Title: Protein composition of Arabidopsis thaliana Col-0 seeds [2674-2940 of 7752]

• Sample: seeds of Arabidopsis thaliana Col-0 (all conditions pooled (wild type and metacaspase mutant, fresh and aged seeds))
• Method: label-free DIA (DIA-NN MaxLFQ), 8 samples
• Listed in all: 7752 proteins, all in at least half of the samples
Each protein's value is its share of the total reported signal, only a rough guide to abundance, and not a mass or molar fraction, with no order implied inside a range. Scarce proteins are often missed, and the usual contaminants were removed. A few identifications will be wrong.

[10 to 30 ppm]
• 4CL1 (4-coumarate--CoA ligase 1)
• AAP19-1 (AP-1 complex subunit sigma-1)
• AARE (Acylamino-acid-releasing enzyme)
• ABR (AT3g02480/F16B3_11)
• ACP4 (Acyl carrier protein 4, chloroplastic)
• AHL13 (AT-hook motif nuclear-localized protein 13)
• AIP1-2 (Actin-interacting protein 1-2)
• ALDH2B7 (Aldehyde dehydrogenase family 2 member B7, mitochondrial)
• ARL8B (ADP-ribosylation factor-like protein 8b)
• At1g06550 (3-hydroxyisobutyryl-CoA hydrolase-like protein 5)
• At1g07310 (Calcium-dependent lipid-binding (CaLB domain) family protein)
• At1g07990 (At1g07990/T6D22_5)
• At1g16700 (NADH dehydrogenase [ubiquinone] iron-sulfur protein 8-B, mitochondrial)
• At1g20540 (Transducin/WD40 repeat-like superfamily protein)
• At1g22600 (Late embryogenesis abundant protein (LEA) family protein)
• At1g24800/At1g24881/At1g25055/… (F-box/kelch-repeat protein At1g24800)
• At1g26690 (Transmembrane emp24 domain-containing protein p24delta9)
• At1g28350 (Tyrosine--tRNA ligase 2, cytoplasmic)
• At1g29350 (RNA polymerase II degradation factor-like protein (DUF1296))
• At1g29660 (GDSL esterase/lipase At1g29660)
• At1g36730 (Probable eukaryotic translation initiation factor 5-1)
• At1g48660 (Auxin-responsive GH3 family protein)
• At1g51060 (Probable histone H2A.1)
• At1g52730 (Serine-threonine kinase receptor-associated protein)
• At1g60070 (AP-1 complex subunit gamma-2)
• At1g61065 (1,3-beta-glucan synthase component (DUF1218))
• At1g61670 (Lung seven transmembrane receptor family protein)
• At1g62000 (UPF0540 protein At1g62000)
• At1g63660 (GMP synthase [glutamine-hydrolyzing])
• At1g64330 (At1g64330)
• At1g64390 (Endoglucanase 6)
• At1g64650 (Molybdate-anion transporter)
• At1g66530 (Arginine--tRNA ligase, cytoplasmic)
• At1g74260 (Probable phosphoribosylformylglycinamidine synthase, chloroplastic/mitochondrial)
• At1g78520 (Carbohydrate-binding X8 domain superfamily protein)
• At2g01410 (NHL domain-containing protein)
• At2g17340 (Damage-control phosphatase At2g17340)
• At2g21530 (At2g21530)
• At2g23090 (Uncharacterized protein At2g23090)
• At2g23820 (5'-deoxynucleotidase)
• At2g25355 (Ribosomal RNA-processing protein 40)
• At2g25940 (Vacuolar-processing enzyme alpha-isozyme)
• At2g33845 (Expressed protein)
• At2g38000 (Chaperone protein dnaJ-like protein)
• At2g39630 (dolichyl-phosphate beta-glucosyltransferase)
• At2g42230 (TBCC domain-containing protein 1)
• At2g43180 (Phosphoenolpyruvate carboxylase family protein)
• At2g43770 (At2g43770)
• At2g43780 (At2g43780/F18O19.11)
• At2g43945 (Cysteine sulfinate desulfinase/cysteine desulfurase and related enzymes)
• At2g44730 (Alcohol dehydrogenase transcription factor Myb/SANT-like family protein)
• At2g47250 (Probable pre-mRNA-splicing factor ATP-dependent RNA helicase DEAH3)
• At3g04170 (Germin-like protein subfamily 1 member 3)
• At3g04780 (PITH domain-containing protein At3g04780)
• At3g05180 (GDSL esterase/lipase At3g05180)
• At3g05500 (REF/SRPP-like protein At3g05500)
• At3g07640 (At3g07640)
• At3g08680 (Probable inactive receptor kinase At3g08680)
• At3g16530 (Lectin-like protein At3g16530)
• At3g22280 (Endoplasmic reticulum vesicle transporter protein)
• At3g23600 (AT3g23600/MDB19_9)
• At3g26560 (Probable pre-mRNA-splicing factor ATP-dependent RNA helicase DEAH5)
• At3g27570 (Sucrase/ferredoxin-like family protein)
• At3g28830 (Mucin-like protein, putative (DUF1216))
• At3g52640/At3g52650 (Nicastrin)
• At3g55410 (2-oxoglutarate dehydrogenase, mitochondrial)
• At4g03020 (LEC14B homolog)
• At4g07390 (Mannose-P-dolichol utilization defect 1 protein homolog 2)
• AT4G12700.1 (At4g12700)
• At4g16765 (2-oxoglutarate (2OG) and Fe(II)-dependent oxygenase superfamily protein)
• At4g25680 (At4g25680)
• At4g28706 (PfkB-like carbohydrate kinase family protein)
• At4g31140 (Glucan endo-1,3-beta-glucosidase 5)
• At4g32285 (Probable clathrin assembly protein At4g32285)
• At4g32605 (AT4G32605 protein)
• At4g37560 (Acetamidase/Formamidase family protein)
• At5g01750 (Protein LURP-one-related 15)
• At5g09300 (2-oxoisovalerate dehydrogenase subunit alpha 2, mitochondrial)
• At5g11340 (Acyl-CoA N-acyltransferases (NAT) superfamily protein)
• At5g13200 (GEM-like protein 5)
• At5g17000 (2-alkenal reductase [NAD(P)(+)])
• At5g20655 (Vacuolar membrane protease)
• At5g23250 (Succinate--CoA ligase [ADP-forming] subunit alpha-2, mitochondrial)
• At5g25770 (Alpha/beta-Hydrolases superfamily protein)
• At5g41770 (Crooked neck protein, putative / cell cycle protein)
• At5g47540 (Putative MO25-like protein At5g47540)
• At5g48970 (Mitochondrial thiamine diphosphate carrier 2)
• At5g58100 (Transmembrane protein)
• ATOZI1 (AT0ZI1 protein)
• ATR1 (NADPH--cytochrome P450 reductase 1)
• BGLU11 (Beta-glucosidase 11)
• BGLU3 (Beta-glucosidase 3)
• BLP3 (AT3g56130/F18O21_90)
• BOU (Mitochondrial carnitine/acylcarnitine carrier-like protein)
• BSK1 (Serine/threonine-protein kinase BSK1)
• BSL1 (Serine/threonine-protein phosphatase BSL1)
• BXL3 (Beta-D-xylosidase 3)
• C7A10.830 (Alpha/beta-Hydrolases superfamily protein)
• CBSDUF3 (DUF21 domain-containing protein At2g14520)
• CBSX1 (CBS domain-containing protein CBSX1, chloroplastic)
• CELLULOSE SYNTHASE LIKE B4 (Magnesium transporter CorA-like family protein)
• CIB22 (NADH dehydrogenase [ubiquinone] 1 beta subcomplex subunit 9)
• CJD1 (Protein CHLOROPLAST J-LIKE DOMAIN 1, chloroplastic)
• CLMP1 (Protein CLMP1)
• CLPR1 (ATP-dependent Clp protease proteolytic subunit-related protein 1, chloroplastic)
• CLSC5 (Probable methyltransferase At1g29790)
• CORI3 (Cystine lyase CORI3)
• CPFTSY (Cell division protein FtsY homolog, chloroplastic)
• CPK3 (Calcium-dependent protein kinase 3)
• CPSF160 (Cleavage and polyadenylation specificity factor subunit 1)
• CWINV1 (Beta-fructofuranosidase, insoluble isoenzyme CWINV1)
• CXE5 (Probable carboxylesterase 5)
• CYP38 (Peptidyl-prolyl cis-trans isomerase CYP38, chloroplastic)
• CYP72A13 (Cytochrome P450 72A13)
• CYP81D5 (Cytochrome P450, family 81, subfamily D, polypeptide 5)
• CYSD2 (Bifunctional L-3-cyanoalanine synthase/cysteine synthase D2)
• DEX1 (Protein DEFECTIVE IN EXINE FORMATION 1)
• DIR7 (Dirigent protein 7)
• DJA7 (Molecular chaperone Hsp40/DnaJ family protein)
• DL3505W (Survival protein SurE-like phosphatase/nucleotidase)
• DL4410C (2-oxoglutarate (2OG) and Fe(II)-dependent oxygenase superfamily protein)
• DPE1 (4-alpha-glucanotransferase DPE1, chloroplastic/amyloplastic)
• DTX41 (Protein DETOXIFICATION 41)
• EBS (Chromatin remodeling protein EBS)
• ECR1 (NEDD8-activating enzyme E1 catalytic subunit)
• ECT7 (YTH domain-containing family protein)
• EIF(ISO)4G2 (Eukaryotic translation initiation factor isoform 4G-2)
• EMB1796 (Pentatricopeptide repeat-containing protein At3g49240, mitochondrial)
• EMB3142 (Nuclear pore complex protein (DUF3414))
• ENF2 (At1g31410)
• ETFA (Electron transfer flavoprotein subunit alpha, mitochondrial)
• EXA1 (Protein ESSENTIAL FOR POTEXVIRUS ACCUMULATION 1)
• EXL3 (GDSL esterase/lipase EXL3)
• EXL4 (Protein EXORDIUM-like 4)
• EXPRS (carnosine N-methyltransferase)
• F1P2.140 (Alpha/beta-Hydrolases superfamily protein)
• F26K9_250 (Plant invertase/pectin methylesterase inhibitor superfamily protein)
• F8D20.260 (At4g35750)
• FAAH (Fatty acid amide hydrolase)
• FATA2 (Oleoyl-acyl carrier protein thioesterase 2, chloroplastic)
• FIM1 (Fimbrin-1)
• FOX1 (Berberine bridge enzyme-like 3)
• FTSH4 (ATP-dependent zinc metalloprotease FTSH 4, mitochondrial)
• GAD5 (Glutamate decarboxylase 5)
• GAMMA-ADR (AP-1 complex subunit gamma-1)
• GB210 (Nuclear pore complex protein GP210)
• GCP3 (Gamma-tubulin complex component 3)
• GCR2 (LanC-like protein GCR2)
• GET3D (ATPase GET3D, chloroplastic)
• GLO2 (Glycolate oxidase 2)
• GMII (Alpha-mannosidase 2)
• GWD3 (Phosphoglucan, water dikinase, chloroplastic)
• HEN2 (DExH-box ATP-dependent RNA helicase DExH10)
• HISN3 (1-(5-phosphoribosyl)-5-[(5-phosphoribosylamino)methylideneamino] imidazole-4-carboxamide isomerase HISN3, chloroplastic)
• HON5 (At1g48620)
• HOP1 (Hsp70-Hsp90 organizing protein 1)
• IPK2b (Inositol polyphosphate multikinase beta)
• ISPD (2-C-methyl-D-erythritol 4-phosphate cytidylyltransferase, chloroplastic)
• LFG3 (Protein LIFEGUARD 3)
• LIF2 (Heterogeneous nuclear ribonucleoprotein Q)
• LKR/SDH (Alpha-aminoadipic semialdehyde synthase)
• LON1 (Lon protease homolog 1, mitochondrial)
• LOX1 (Linoleate 9S-lipoxygenase 1)
• LPA3 (Protein LPA3)
• LPCAT2 (Lysophospholipid acyltransferase 2)
• LRX4 (Leucine-rich repeat extensin-like protein 4)
• LSM7 (Sm-like protein LSM7)
• MCCB (Methylcrotonoyl-CoA carboxylase beta chain, mitochondrial)
• MCTP6 (Multiple C2 domain and transmembrane region protein 6)
• MJB24.14 (glucose-6-phosphate 1-epimerase)
• MORF9 (Multiple organellar RNA editing factor 9, chloroplastic)
• MPC4 (Mitochondrial pyruvate carrier 4)
• MRPL11 (Large ribosomal subunit protein uL11m)
• MUG13.12 (At5g05020)
• MZN1.9 (Selenoprotein, Rdx type)
• NBR1 (Protein NBR1 homolog)
• NDA2 (Internal alternative NAD(P)H-ubiquinone oxidoreductase A2, mitochondrial)
• NDP1 (At5g02130)
• NFYB1 (Nuclear transcription factor Y subunit B-1)
• NIP1-2 (Aquaporin NIP1-2)
• NOT9A (Cell differentiation, Rcd1-like protein)
• NPF8.1 (Protein NRT1/ PTR FAMILY 8.1)
• NRAMP4 (Metal transporter Nramp4)
• NRPB11 (DNA-directed RNA polymerases II, IV and V subunit 11)
• NUA (Nuclear-pore anchor)
• OEP21A (Outer envelope pore protein 21A, chloroplastic)
• OEP64 (Outer envelope protein 64, chloroplastic)
• OTU5 (OVARIAN TUMOR DOMAIN-containing deubiquitinating enzyme 5)
• OVA4 (Tryptophan--tRNA ligase, chloroplastic/mitochondrial)
• P2 (NADP-dependent alkenal double bond reductase P2)
• PAE12 (Pectin acetylesterase 12)
• PAH1 (Phosphatidate phosphatase PAH1)
• PAS1 (Peptidyl-prolyl cis-trans isomerase PASTICCINO1)
• PATL1 (Patellin-1)
• PDIL5-4 (Protein disulfide-isomerase 5-4)
• PDV2 (Plastid division protein PDV2)
• PER34 (Peroxidase 34)
• PETs (Polyprotein of EF-Ts, chloroplastic)
• PFD3 (Prefoldin subunit 3)
• PGL4 (Probable 6-phosphogluconolactonase 4)
• PHYE (Phytochrome E)
• PIMT1 (Protein-L-isoaspartate O-methyltransferase 1)
• PIR1 (RING/U-box superfamily protein)
• PLDBETA1 (Phospholipase D beta 1)
• PMES (Protein phosphatase methylesterase 1)
• PMP (AT3g24160/MUJ8_16)
• PP2A5 (Serine/threonine-protein phosphatase PP2A-5 catalytic subunit)
• PPH (Pheophytinase, chloroplastic)
• PPOX2 (Protoporphyrinogen oxidase 2, chloroplastic/mitochondrial)
• PRA1D (PRA1 family protein D)
• PRF3 (Profilin-3)
• PRL1 (Protein pleiotropic regulatory locus 1)
• PRMT14 (Probable histone-arginine methyltransferase 1.4)
• PROC1 (Pyrroline-5-carboxylate reductase)
• PRS2 (Ribose-phosphate pyrophosphokinase 2, chloroplastic)
• PSAK (Photosystem I reaction center subunit psaK, chloroplastic)
• PSBQ2 (Oxygen-evolving enhancer protein 3-2, chloroplastic)
• PUB1 (Probable ubiquitin conjugation factor E4)
• PUMY (Pseudouridine-5'-phosphate glycosidase)
• PUR7 (Phosphoribosylaminoimidazole-succinocarboxamide synthase, chloroplastic)
• QRT3 (Polygalacturonase QRT3)
• RABA1B (Ras-related protein RABA1b)
• RAE1 (Protein RAE1)
• RANGAP2 (RAN GTPase-activating protein 2)
• RBP47C/RBP47C' (Polyadenylate-binding protein RBP47C)
• RH21 (DEAD-box ATP-dependent RNA helicase 21)
• RNS1 (Ribonuclease 1)
• RPS13 (Small ribosomal subunit protein uS13c)
• RS31 (Serine/arginine-rich splicing factor RS31)
• RZ1A (Glycine-rich RNA-binding protein RZ1A)
• SAE2 (SUMO-activating enzyme subunit 2)
• SAM1 (S-adenosylmethionine synthase 1)
• SBE2.1 (1,4-alpha-glucan-branching enzyme 2-1, chloroplastic/amyloplastic)
• SBT1.6 (Subtilisin-like protease SBT1.6)
• SBT5.4 (Subtilisin-like protease SBT5.4)
• SC35 (Serine/arginine-rich splicing factor SC35)
• SCL30 (Serine/arginine-rich SC35-like splicing factor SCL30)
• SEC15B (Exocyst complex component SEC15B)
• SEC6 (Exocyst complex component SEC6)
• SGR6 (Protein SHOOT GRAVITROPISM 6)
• SHOU4L2 (At4g22290)
• SIP1-1 (Aquaporin SIP1-1)
• SKIP (SNW/SKI-interacting protein)
• SKS2 (Monocopper oxidase-like protein SKS2)
• SOT15 (Cytosolic sulfotransferase 15)
• SRK2G (Serine/threonine-protein kinase SRK2G)
• STT3B (Dolichyl-diphosphooligosaccharide--protein glycosyltransferase subunit STT3B)
• SWAP1 (SUPPRESSOR-OF-WHITE-APRICOT/SURP RNA-binding domain containing protein 1)
• SYNO (Asparagine--tRNA ligase, chloroplastic/mitochondrial)
• TIM13 (Mitochondrial import inner membrane translocase subunit TIM13)
• TMT2 (Tonoplast monosaccharide transporter2)
• TOC33 (Translocase of chloroplast 33, chloroplastic)
• TPLATE (Protein TPLATE)
• TPR1 (Topless-related protein 1)
• TRA1A (Phosphatidylinositol 3-and 4-kinase family protein with FAT domain-containing protein)
• TRE1 (Trehalase)
• TRM112A (Multifunctional methyltransferase subunit TRM112 homolog A)
• TRS120 (Trafficking protein particle complex II-specific subunit 120 homolog)
• UGT76C1 (UDP-glycosyltransferase 76C1)
• UGT80A2 (Sterol 3-beta-glucosyltransferase UGT80A2)
• UPL1 (E3 ubiquitin-protein ligase UPL1)
• UXS1 (UDP-glucuronic acid decarboxylase 1)
• VPS35B (Vacuolar protein sorting-associated protein 35B)
• VPS51 (Vacuolar protein sorting-associated protein 51 homolog)
• WHY1 (Single-stranded DNA-binding protein WHY1, chloroplastic)
• WLIM1 (LIM domain-containing protein WLIM1)
• YUP8H12.12 (At1g05270)